# Mus musculus Cyp4f39 (Cytochrome P450, family 4, subfamily f, polypeptide 39) [Q8BGU0]

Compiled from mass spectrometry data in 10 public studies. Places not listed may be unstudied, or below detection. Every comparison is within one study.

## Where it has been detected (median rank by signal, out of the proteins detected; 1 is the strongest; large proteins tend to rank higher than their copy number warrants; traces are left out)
- tibialis anterior muscle  #1300 of 2400 (2 studies, 680 to 1900)
- rectus femoris muscle  #1800 of 2700 (1 study)
- quadriceps muscle  #2500 of 4700 (2 studies, 2400 to 2600)
- stomach  #3300 of 7700 (3 studies, 2800 to 3900)

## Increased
- day 3 vs day 0 of reprogramming, wild-type — mouse embryonic fibroblasts and early iPSC colonies during reprogramming with Yamanaka factors — quantified only in WT day 3 (n=3)
- day 3 vs day 0 of reprogramming, CYLD-deficient — mouse embryonic fibroblasts and early iPSC colonies during reprogramming with Yamanaka factors — quantified only in KO day 3 (n=3)

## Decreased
- CYLD-deficient vs wild-type, day 4 of reprogramming — mouse embryonic fibroblasts and early iPSC colonies during reprogramming with Yamanaka factors — 2-fold (n=3)
- RDEB vs wild type, 10 weeks old — forepaws of mice — 2.2-fold (n=3)